**TBXAS1 – Uncharacterized protein in Cavia porcellus**

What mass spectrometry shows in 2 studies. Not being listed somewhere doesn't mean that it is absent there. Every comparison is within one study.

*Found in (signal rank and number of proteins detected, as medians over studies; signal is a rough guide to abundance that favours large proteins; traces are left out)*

• choroid; #2400 of 6700 (1 study)
• sclera; #2800 of 6100 (1 study)

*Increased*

• aortic constriction plus isoproterenol heart failure vs sham control, in left ventricle free wall of guinea pig hearts: 1.3-fold (n=4)